**Lipids of brain from high-fat-fed female fat-1 transgenic mice after saline gavage (positive-mode 2D LC-MS) (rows 1–480 of 961)**

Female mice transgenic for the C. elegans fat-1 omega-3 desaturase, which converts omega-6 into omega-3 fatty acids, were fed a 60% high-fat diet for 12 weeks. They then received saline by oral gavage as controls for an ethanol binge. Whole brains were collected 9 hours later. Lipids were extracted by the Folch method and analysed by comprehensive HILIC × reversed-phase LC-MS in positive ion mode.

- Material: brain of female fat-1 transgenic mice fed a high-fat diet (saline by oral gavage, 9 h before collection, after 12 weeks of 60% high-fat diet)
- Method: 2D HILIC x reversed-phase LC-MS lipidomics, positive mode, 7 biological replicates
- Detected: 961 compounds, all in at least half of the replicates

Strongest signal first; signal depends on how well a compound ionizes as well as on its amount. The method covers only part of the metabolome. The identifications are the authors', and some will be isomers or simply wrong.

- PC 18:0_18:1
- PC 16:0_18:0
- PE 18:0_22:6
- PC 16:0_20:4
- SM 18:1;O2/18:0
- PC 16:0_18:1
- PE P-18:0_22:6
- PE P-18:1_18:1
- PE P-18:0_18:1
- HexCer 18:1;O2/24:1
- PC 36:2
- SM 42:2;O2
- PE P-16:0_22:6
- PC 16:0_18:2
- PE 18:0_18:1
- PE P-18:1_20:1
- PE P-16:0_18:1
- PE P-18:0_20:4
- HexCer 18:0;O2/24:2;O
- PE 18:1_20:1
- PE P-18:0_20:1
- PC 18:0_20:1
- PE P-18:0_22:4
- PC 40:7
- PE 18:0_18:2
- PC 34:0
- SM 36:2;O2
- PE P-18:1_22:6
- HexCer 18:0;O2/23:0;O
- PE 18:0_22:4
- HexCer 18:1;O2/24:0
- SM 38:1;O2
- PC 16:0_16:1
- PI 20:4_18:0
- PS 18:0_18:1
- PC 30:0
- PC 36:4
- PE 16:0_20:4
- PC O-34:1
- LPE 22:6
- PC 16:0_22:4
- PE P-16:0_20:4
- SM 34:1;O2
- PE 16:0_22:6
- PC 35:1
- SM 42:1;O2
- SM 36:0;O2
- HexCer 18:1;O2/24:1;O
- PC 18:2_20:4
- PE 20:3_18:0
- PC 32:1
- HexCer 18:0;O2/22:0;O
- HexCer 18:1;O2/22:0
- PE O-38:6
- PC 18:0_20:4
- PC 18:0_22:6
- PC 40:4
- PC O-16:1_16:0
- HexCer 22:0;O2/18:1;O
- PC 17:0_16:0
- HexCer 18:1;O2/23:0
- LPE 20:1
- PC 36:0
- PC O-16:1_18:1
- PC 40:2
- PC 40:5
- HexCer 18:0;O2/20:0;O
- HexCer 18:1;O2/22:1
- PC 16:0_16:0
- HexCer 18:2;O2/24:1
- LPE 22:4
- PC 15:0_16:0
- HexCer 42:4;O3
- PC 18:3_22:6
- SM 18:1;O2/22:1
- CAR 16:0
- PC 18:1_22:0
- HexCer 18:0;O2/23:1;O
- PE P-18:1_22:1
- SM 41:1;O2
- SHexCer 18:1;O2/24:1
- Coenzyme Q9
- TG 16:0_18:0_18:0
- Cer 18:1;O2/18:0
- DG 18:0_18:1
- PE P-18:0_22:5
- PE O-18:0_18:1
- PC 18:0_18:3
- TG 16:0_18:1_18:2
- MGDG O-16:0_18:1
- PE 16:0_18:1
- HexCer 19:2;O2/24:0
- SM 18:1;O2/26:4
- PC O-18:0_16:0
- CAR 18:1
- HexCer 18:1;O2/18:0
- PE 22:4_22:6
- HexCer 43:4;O2
- HexCer 18:1;O2/20:0
- PE P-18:0_16:0
- PC 42:1
- Cer 18:2;O2/18:0
- PC 18:1_22:6
- HexCer 18:1;O2/23:1
- LPC 18:1
- PC 33:1
- PC 42:7
- TG 16:0_16:0_18:1
- PC O-18:1_18:1
- HexCer 18:0;O2/24:1;O
- DG 16:0_18:1
- PE O-18:0_22:4
- PC 19:0_18:1
- PS 18:0_20:1
- PS 17:0_18:1
- TG 16:0_16:0_18:0
- NAE 16:1
- SPB 14:0;O2
- PE P-17:0_18:1
- PC O-38:2
- PE 18:0_22:5
- PC 42:10
- PE P-18:0_20:3
- PC 16:0_7:1COOH
- HexCer 44:4;O2
- PC O-18:3_18:0
- Cer 20:1;O2/18:0
- PC 17:0_20:4
- HexCer 44:4;O3
- SM 35:1;O2
- PC 18:0_22:5
- PS 18:0_22:4
- PE 16:0_18:0
- PC 18:1_18:2
- LPC 16:0
- PC O-36:1
- PI 18:1_20:4
- SM 41:2;O2
- SM 18:1;O2/18:3
- PE 18:1_22:6
- PE P-18:1_18:2
- PC 22:6_22:6
- PE 22:6_22:6
- PC 18:1_20:4
- PE 20:4_18:0
- MGDG 16:0_16:0
- MGDG O-16:0_16:0
- TG O-15:1_3:0_18:1
- DG O-20:3
- PE O-40:7
- TG 16:0_16:1_18:1
- SM 38:4;O2
- SM 40:0;O3
- PI 22:6_18:0
- PE 40:9
- PE O-40:9
- MGDG 16:0_18:1
- PC 5:0;COOH_20:1
- PE P-20:3_20:1
- DG 49:14
- PS 16:0_18:1
- PC 16:0_8:1COOH
- HexCer 18:0;O2/21:0;O
- TG 18:1_18:2_20:4
- PE P-18:3_20:1
- SM 18:1;O2/26:3
- PC O-36:4
- PC O-41:3
- Coenzyme Q10
- NAE 16:3
- TG 18:1_18:2_18:2
- PC O-16:1_20:4
- PE P-18:1_19:1
- TG 18:1_18:1_18:1
- SM 37:1;O2
- PC 18:0_22:4
- PC 18:1_20:1
- PC 40:6
- PE P-20:3_22:4
- NAE 16:2
- HexCer 43:4;O3
- DG 16:0_20:4
- PC O-36:2
- PE 20:1_22:6
- PE P-18:3_18:1
- PC 22:0;CHO
- PE P-18:0_22:1
- PFAA 18:1
- PC 31:0
- PE P-20:0_22:6
- PC 18:0_8:1;COOH
- PE P-18:1_20:4
- PE P-17:0_22:6
- NAE 18:4
- HexCer 42:4;O2
- PE 42:9
- PC 20:5_16:0
- PC 41:1
- PC 5:0;CHO_16:0
- PC O-16:1_22:6
- MGDG O-16:0_18:0
- TG 16:0_18:1_18:1
- PE 39:6
- PE P-40:9
- PG 16:0_18:1
- PE P-17:0_20:1
- PC 16:0_6:1CHO
- PE 18:0_20:5
- PC O-18:1_16:0
- PE P-16:0_22:4
- PC 16:0_20:1
- PE P-20:4_22:6
- PS 18:1_20:1
- LPE 16:0
- DG P-21:4
- PC 39:6
- PE P-17:0_20:4
- SM 38:2;O2
- HexCer 38:4;O2
- CAR 14:0
- SM 34:0;O2
- PE P-20:4_22:4
- PC P-41:12
- DG 18:1_20:2
- PC O-16:0_22:6
- SM 18:1;O2/25:1
- TG 18:0_18:1_18:1
- DG 18:1_22:6
- PE 42:7
- PE P-16:0_18:2
- PE 16:1_18:1
- PC 39:1
- PC 16:0_17:0
- PC 41:2
- PC 18:1_16:0
- PE 18:0_20:3
- NAE 18:5
- PE 16:0_16:0
- CerPI 39:0;O2
- PC 40:1
- MGDG 16:0_18:0
- PC 23:0;CHO
- PE P-16:0_16:0
- PC 18:1_22:1
- SM 18:1;O2/22:3
- SM 38:0;O3
- LPE 22:5
- PC 16:0_20:3
- PE O-18:0_20:1
- DG 47:13
- TG 14:0_16:0_18:0
- SM 34:1;O3
- TG 16:0_18:1_20:5
- HexCer 18:1;O2/26:1
- PS 22:4_22:6
- CerPI 40:0;O2
- PC 38:0;COOH
- CerPI 40:1;O2
- DG 18:1_20:3
- HexCer 19:1;O2/24:0;O
- CAR 14:1
- AHexCer (O-16:0)18:1;O2/24:0;O
- PE 17:0_18:1
- DG 18:0_20:3
- SM 42:0;O3
- PC 4:0_19:1;CHO
- SHexCer 18:1;O2_24:0;O
- DG 36:3
- PS 18:1_22:1
- PE 38:7
- MGDG O-16:0_20:1
- LPE 20:4
- SM 39:1;O2
- PC O-16:0_18:2
- DG O-23:5
- PE 20:1_20:1
- PE 17:0_20:4
- HexCer 20:2;O2/24:1;O
- PFAA 16:0
- HexCer 41:4;O3
- SM 40:0;O2
- TG 18:0_18:0_18:0
- PS 18:1_22:6
- PE P-18:3_20:4
- SM 38:0;O2
- DG 16:0_18:0
- PE 42:10
- PS 22:0_18:1
- PC O-39:9
- PC 38:3
- PC O-32:0
- PC 18:3_22:4
- LPC 20:1
- DG 18:1_20:4
- PC O-40:6
- PE P-48:15
- PC 36:5
- PE P-16:0_20:0
- PC 32:0
- SHexCer 18:1;O2_24:1;O
- NAE 21:2
- DG 18:1_20:1
- PC 38:0
- TG O-51:14
- PC O-45:11
- PC O-38:1
- PE 16:0_20:3
- SPB 18:1;O2
- PI 18:0_18:1
- PE P-40:7
- PS 22:6_22:6
- DG 18:0_18:0
- PA 17:0_18:1
- PE P-16:0_16:1
- PE 43:9;COOH
- HexCer 17:0;O2/26:1
- HexCer 40:4;O2
- TG 16:0_18:2_18:3
- PC O-16:1_18:2
- PC 3:0_19:0;COOH
- SHexCer 18:1;O2_18:0;O
- PE P-20:1_22:6
- PC 40:8
- Cer 18:3;O/18:0
- TG 16:0_16:1_18:2
- PC P-45:14
- PC 18:1_24:1
- AHexCer (O-16:0)18:1;O2/22:0;O
- PE 20:4_22:6
- PC 20:1_22:4
- PE P-18:0_24:4
- NAE 16:4
- PC 35:0
- PI 22:6_16:0
- CAR 16:1
- AHexCer (O-16:0)18:1;O2/24:1;O
- PC 42:2
- HexCer 18:1;O2/16:0
- PE 40:8
- PC O-43:13
- LPC 20:4
- DG 16:0_20:3
- MG O-28:6
- PC O-43:10
- CAR 22:3
- PS 18:0_20:3
- PC O-34:0
- SM 44:2;O2
- PC 18:0_20:3
- HexCer 19:1;O2/24:1;O
- TG 16:0_18:0_22:6
- TG 16:0_18:1_22:4
- Cer 18:1;O2/22:3
- NAE 14:1
- HexCer 18:1;O2/21:0
- CerPI 36:0;O2
- Cer 18:1;O2/22:1
- NAE 20:2
- HexCer 18:0;O2/24:3;O
- PE P-17:1_18:1
- PFAA 22:1
- LPE 20:2
- AHexCer (O-18:1)18:1;O2/24:0;O
- PC 44:2
- PC 18:0_20:5
- DG O-49:13
- PC 24:0_18:1
- PC 40:0
- LPC 30:0
- PS 18:0_20:5
- SHexCer 18:1;O2/22:0
- PC 16:1_22:6
- PE P-18:0_24:6
- PC O-36:5
- PFAA 18:2
- DG O-47:13
- PC 42:8
- SM 18:0;O2/24:1;O
- PC 18:0_18:0
- PC O-18:1_22:6
- PC O-18:1_20:4
- PC 20:1_22:6
- TG 16:0_18:2_20:5
- DG 18:2_20:5
- HexCer 18:1;O2/18:1
- PC O-46:4
- TG 18:1_18:2_20:5
- Cer 18:1;O2/24:2
- CL 36:4_38:4
- PC 18:0_24:4
- PE 18:0_24:4
- DG 20:3_18:0
- Cer 18:1;O2/22:0;O
- CL 36:3_36:4
- PC 44:10
- CerPI 31:5;O2
- TG 50:7;COOH
- CL 74:7
- PS 18:1_20:4
- CL 34:2_40:7
- Cer 18:1;O2/24:0;O
- PFAA 16:2
- PC O-16:0_22:4
- LPC 22:6
- HexCer 18:0;O2/18:0;O
- PE P-18:0_22:3
- PC 15:0_20:4
- PG 18:0_18:1
- PE P-18:0_20:0
- Cer 20:2;O/18:0
- AHexCer (O-18:0)18:1;O2/24:0;O
- DG O-41:10
- PC O-36:0
- PC 37:1
- TG 6:0_20:3_30:0
- PS 18:1_24:1
- PE 20:2_22:6
- PC 15:0_19:0;COOH
- CerPI 38:1;O2
- PFAA 14:0
- PE 19:0_22:6
- PC O-20:0_16:0
- Cer 18:1;O2/24:1
- PC O-40:7
- PE 16:0_16:1
- PE 24:6_18:0
- PE 40:4
- TG 18:0_18:1_18:3
- DG O-41:9
- SHexCer 18:1;O2_24:1
- PC 41:6
- TG 20:3_36:0
- CerPI 38:0;O2
- PS 16:0_22:6
- LPE 18:0
- PC P-39:10
- DG 16:0_16:0
- DG 18:1_22:4
- SM 36:0;O3
- PE 20:1_22:4
- PG 18:0_20:4
- LPE 20:0
- DG 20:2
- DG 16:0_18:2
- SHexCer 18:1;O2/23:0
- PC 20:4_24:1
- TG 20:3_34:0
- HexCer 38:4;O3
- PC 40:3
- PC 16:1_20:4
- PC 5:0;COOH_30:2
- DG 18:1_18:2
- HexCer 20:0;O2/18:2;O
- PG 22:6_22:6
- PE O-29:1_18:2
- TG 18:0_18:0_20:0
- PC 42:6
- Cer 16:0;O2/16:0
- PE O-46:15
- TG 18:1_20:1_18:2
- SHexCer 35:5;O2
- TG 18:0_18:0_18:1
- PI 20:4_18:1
- SHexCer 18:1;O2/22:1
- Cer 18:1;O2/23:1
- Cer 36:4;O2
- Cer 18:1;O2/22:0
- PC 16:0_18:0CHO
- TG 18:1_18:2_22:5
- TG 18:0_18:1_20:4
- PC 38:6
- PFAA 18:3
- CerPI 32:4;O2
- DG 20:4_18:0
- CAR 12:0
- PC 39:2
- PE O-34:0
- MG 18:0
- DG P-5:0_10:1
- AHexCer (O-16:0)18:1;O2/24:1

The list is led by phosphatidylcholines, DHA-containing phosphatidylethanolamine and many ethanolamine plasmalogens. Hexosylceramides with very long chains such as 24:1, and sphingomyelin 18:1;O2/18:0, also rank high; these are typical of myelin, whose hexosylceramide in brain is mainly galactosylceramide. Triacylglycerols rank much lower than in liver.